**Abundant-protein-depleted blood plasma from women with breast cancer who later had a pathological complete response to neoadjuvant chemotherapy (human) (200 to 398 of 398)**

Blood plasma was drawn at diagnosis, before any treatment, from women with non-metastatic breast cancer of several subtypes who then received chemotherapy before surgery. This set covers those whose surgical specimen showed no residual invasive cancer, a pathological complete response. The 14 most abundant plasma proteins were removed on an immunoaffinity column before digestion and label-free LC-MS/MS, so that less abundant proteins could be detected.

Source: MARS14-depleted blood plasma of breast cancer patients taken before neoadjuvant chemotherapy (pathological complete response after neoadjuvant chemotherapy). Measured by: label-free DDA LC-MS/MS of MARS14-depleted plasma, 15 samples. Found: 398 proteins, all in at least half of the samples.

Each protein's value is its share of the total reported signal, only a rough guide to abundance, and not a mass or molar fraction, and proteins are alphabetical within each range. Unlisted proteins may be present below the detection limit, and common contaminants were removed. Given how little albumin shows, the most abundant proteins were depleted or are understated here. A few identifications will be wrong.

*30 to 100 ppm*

| gene name | name |
| --- | --- |
| ABI3BP | Target of Nesh-SH3 |
| ANPEP | Aminopeptidase N |
| CA2 | Carbonic anhydrase 2 |
| CHL1 | Neural cell adhesion molecule L1-like protein |
| COL6A3 | Collagen alpha-3(VI) chain |
| CTBS | Di-N-acetylchitobiase |
| CTSD | Cathepsin D |
| DPP4 | Dipeptidyl peptidase 4 |
| HLA-A | HLA class I histocompatibility antigen, A alpha chain |
| IGHV3-30-5 | Immunoglobulin heavy variable 3-30-5 |
| IGHV3-49 | Immunoglobulin heavy variable 3-49 |
| IGKV3-15 | Immunoglobulin kappa variable 3-15 |
| IGLV2-18 | Immunoglobulin lambda variable 2-18 |
| OLFM1 | Noelin |
| PKM | Pyruvate kinase PKM |
| PVR | Poliovirus receptor |
| S100A8 | Protein S100-A8 |
| TPM3 | Tropomyosin alpha-3 chain |
| VCL | Vinculin |

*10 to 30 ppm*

| gene | protein name |
| --- | --- |
| ACE | Angiotensin-converting enzyme |
| ACTN1 | Alpha-actinin-1 |
| ADIPOQ | Adiponectin |
| ALCAM | CD166 antigen |
| ALDOB | Fructose-bisphosphate aldolase B |
| B2M | Beta-2-microglobulin |
| BLVRB | Flavin reductase (NADPH) |
| C1QA | Complement C1q subcomponent subunit A |
| CACNA2D1 | Voltage-dependent calcium channel subunit alpha-2/delta-1 |
| CD163 | Scavenger receptor cysteine-rich type 1 protein M130 |
| CDH13 | Cadherin-13 |
| COL18A1 | Collagen alpha-1(XVIII) chain |
| COLEC10 | Collectin-10 |
| COLEC11 | Collectin-11 |
| CRP | C-reactive protein |
| CTSS | Cathepsin S |
| ENPEP | Glutamyl aminopeptidase |
| ENPP2 | Autotaxin |
| F7 | Coagulation factor VII |
| GAPDH | Glyceraldehyde-3-phosphate dehydrogenase |
| GNPTG | N-acetylglucosamine-1-phosphotransferase subunit gamma |
| HBD | Hemoglobin subunit delta |
| HYOU1 | Hypoxia up-regulated protein 1 |
| ICAM1 | Intercellular adhesion molecule 1 |
| ICAM2 | Intercellular adhesion molecule 2 |
| IGF1 | Insulin-like growth factor 1 |
| IGF2R | Cation-independent mannose-6-phosphate receptor |
| IGFBP2 | Insulin-like growth factor-binding protein 2 |
| IGHG1 | Immunoglobulin heavy constant gamma 1 |
| IGHV1-2 | Immunoglobulin heavy variable 1-2 |
| IGHV1-3 | Immunoglobulin heavy variable 1-3 |
| IGHV1-69 | Immunoglobulin heavy variable 1-69 |
| IGHV3-64 | Immunoglobulin heavy variable 3-64 |
| IGHV3-64D | Immunoglobulin heavy variable 3-64D |
| IGHV3-72 | Immunoglobulin heavy variable 3-72 |
| IGHV3-74 | Immunoglobulin heavy variable 3-74 |
| IGKV1-5 | Immunoglobulin kappa variable 1-5 |
| IGKV1D-33 | Immunoglobulin kappa variable 1D-33 |
| IGLV1-40 | Immunoglobulin lambda variable 1-40 |
| IL6ST | Interleukin-6 receptor subunit beta |
| INHBC | Inhibin beta C chain |
| ITGB1 | Integrin beta-1 |
| LAMP2 | Lysosome-associated membrane glycoprotein 2 |
| LPA | Apolipoprotein(a) |
| LTF | Lactotransferrin |
| LYZ | Lysozyme C |
| MAN2A1 | Alpha-mannosidase 2 |
| MCAM | Cell surface glycoprotein MUC18 |
| MINPP1 | Multiple inositol polyphosphate phosphatase 1 |
| MMP2 | 72 kDa type IV collagenase |
| OAF | Out at first protein homolog |
| PAM | Peptidyl-glycine alpha-amidating monooxygenase |
| PEPD | Xaa-Pro dipeptidase |
| PIGR | Polymeric immunoglobulin receptor |
| PPIA | Peptidyl-prolyl cis-trans isomerase A |
| PTGDS | Prostaglandin-H2 D-isomerase |
| PTPRG | Receptor-type tyrosine-protein phosphatase gamma |
| RARRES2 | Retinoic acid receptor responder protein 2 |
| SAA1 | Serum amyloid A-1 protein |
| SLC3A2 | Amino acid transporter heavy chain SLC3A2 |
| SOD3 | Extracellular superoxide dismutase [Cu-Zn] |
| TIMP1 | Metalloproteinase inhibitor 1 |
| TLN1 | Talin-1 |
| TNC | Tenascin |
| TPM2 | Tropomyosin beta chain |

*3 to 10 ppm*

| symbol | protein name |
| --- | --- |
| ADA2 | Adenosine deaminase 2 |
| ADGRF5 | Adhesion G protein-coupled receptor F5 |
| ALDH1A1 | Aldehyde dehydrogenase 1A1 |
| AMY1A | Alpha-amylase 1 |
| ANGPTL3 | Angiopoietin-related protein 3 |
| ANTXR2 | Anthrax toxin receptor 2 |
| B3GNT2 | N-acetyllactosaminide beta-1,3-N-acetylglucosaminyltransferase 2 |
| BST1 | ADP-ribosyl cyclase/cyclic ADP-ribose hydrolase 2 |
| CADM1 | Cell adhesion molecule 1 |
| CAT | Catalase |
| CD109 | CD109 antigen |
| CDH1 | Cadherin-1 |
| CFL1 | Cofilin-1 |
| CNTN1 | Contactin-1 |
| COL6A1 | Collagen alpha-1(VI) chain |
| CRISP3 | Cysteine-rich secretory protein 3 |
| CSF1R | Macrophage colony-stimulating factor 1 receptor |
| CSPG4 | Chondroitin sulfate proteoglycan 4 |
| DSG2 | Desmoglein-2 |
| ENG | Endoglin |
| ENO1 | Alpha-enolase |
| EXTL2 | Exostosin-like 2 |
| FAP | Prolyl endopeptidase FAP |
| FCGR3A | Low affinity immunoglobulin gamma Fc region receptor III-A |
| FLT4 | Vascular endothelial growth factor receptor 3 |
| FUCA1 | Tissue alpha-L-fucosidase |
| FUCA2 | Plasma alpha-L-fucosidase |
| GSR | Glutathione reductase, mitochondrial |
| H6PD | GDH/6PGL endoplasmic bifunctional protein |
| HBG1 | Hemoglobin subunit gamma-1 |
| IGFBP4 | Insulin-like growth factor-binding protein 4 |
| IGHV1-46 | Immunoglobulin heavy variable 1-46 |
| IGHV3-9 | Immunoglobulin heavy variable 3-9 |
| IGHV4-28 | Immunoglobulin heavy variable 4-28 |
| IGKV1-12 | Immunoglobulin kappa variable 1-12 |
| IGKV1-16 | Immunoglobulin kappa variable 1-16 |
| IGKV1-27 | Immunoglobulin kappa variable 1-27 |
| IGKV1-8 | Immunoglobulin kappa variable 1-8 |
| IGKV1D-39 | Immunoglobulin kappa variable 1D-39 |
| IGKV3D-11 | Immunoglobulin kappa variable 3D-11 |
| IGKV6D-21 | Immunoglobulin kappa variable 6D-21 |
| IGLL1 | Immunoglobulin lambda-like polypeptide 1 |
| IGLV2-11 | Immunoglobulin lambda variable 2-11 |
| IGLV3-10 | Immunoglobulin lambda variable 3-10 |
| IGLV7-43 | Immunoglobulin lambda variable 7-43 |
| LAMB1 | Laminin subunit beta-1 |
| LCN2 | Neutrophil gelatinase-associated lipocalin |
| LDHA | L-lactate dehydrogenase A chain |
| LRP1 | Prolow-density lipoprotein receptor-related protein 1 |
| LTA4H | Leukotriene A-4 hydrolase |
| MRC1 | Macrophage mannose receptor 1 |
| MSN | Moesin |
| MYH9 | Myosin-9 |
| NAGLU | Alpha-N-acetylglucosaminidase |
| NID1 | Nidogen-1 |
| NPC2 | NPC intracellular cholesterol transporter 2 |
| PCSK9 | Proprotein convertase subtilisin/kexin type 9 |
| PLA2G7 | Platelet-activating factor acetylhydrolase |
| PLXNB1 | Plexin-B1 |
| PRDX2 | Peroxiredoxin-2 |
| PROCR | Endothelial protein C receptor |
| PTPRS | Receptor-type tyrosine-protein phosphatase S |
| RNASE4 | Ribonuclease 4 |
| ROBO4 | Roundabout homolog 4 |
| S100A9 | Protein S100-A9 |
| SPARCL1 | SPARC-like protein 1 |
| TAGLN2 | Transgelin-2 |
| THBS4 | Thrombospondin-4 |
| TUBB1 | Tubulin beta-1 chain |
| UMOD | Uromodulin |
| VNN1 | Pantetheinase |
| YWHAZ | 14-3-3 protein zeta/delta |

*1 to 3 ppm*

| gene | description |
| --- | --- |
| ALDOA | Fructose-bisphosphate aldolase A |
| AOC3 | Amine oxidase [copper-containing] 3 |
| BPIFB1 | BPI fold-containing family B member 1 |
| CALR | Calreticulin |
| CAPZB | F-actin-capping protein subunit beta |
| CETP | Cholesteryl ester transfer protein |
| CKM | Creatine kinase M-type |
| DPEP2 | Dipeptidase 2 |
| GP5 | Platelet glycoprotein V |
| GSTO1 | Glutathione S-transferase omega-1 |
| HSPA8 | Heat shock cognate 71 kDa protein |
| IGHV1-8 | Immunoglobulin heavy variable 1-8 |
| IGHV3-15 | Immunoglobulin heavy variable 3-15 |
| IGHV5-10-1 | Immunoglobulin heavy variable 5-10-1 |
| IGKV1-17 | Immunoglobulin kappa variable 1-17 |
| IGLV2-23 | Immunoglobulin lambda variable 2-23 |
| IHH | Indian hedgehog protein |
| ITGA2 | Integrin alpha-2 |
| KIT | Mast/stem cell growth factor receptor Kit |
| LILRA3 | Leukocyte immunoglobulin-like receptor subfamily A member 3 |
| LIMS1 | LIM and senescent cell antigen-like-containing domain protein 1 |
| LTBP1 | Latent-transforming growth factor beta-binding protein 1 |
| MEGF8 | Multiple epidermal growth factor-like domains protein 8 |
| NOTCH3 | Neurogenic locus notch homolog protein 3 |
| ORM2 | Alpha-1-acid glycoprotein 2 |
| P4HB | Protein disulfide-isomerase |
| PARVB | Beta-parvin |
| PDIA3 | Protein disulfide-isomerase A3 |
| PDLIM1 | PDZ and LIM domain protein 1 |
| PRDX1 | Peroxiredoxin-1 |
| PRDX6 | Peroxiredoxin-6 |
| PRKCSH | Glucosidase 2 subunit beta |
| PTPRM | Receptor-type tyrosine-protein phosphatase mu |

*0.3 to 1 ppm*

| gene | description |
| --- | --- |
| B4GALT1 | Beta-1,4-galactosyltransferase 1 |
| CD93 | Complement component C1q receptor |
| CPQ | Carboxypeptidase Q |
| DAG1 | Dystroglycan 1 |
| FAH | Fumarylacetoacetase |
| IGHV1-45 | Immunoglobulin heavy variable 1-45 |
| PGK1 | Phosphoglycerate kinase 1 |
| PLEK | Pleckstrin |
| PPIB | Peptidyl-prolyl cis-trans isomerase B |
| TFRC | Transferrin receptor protein 1 |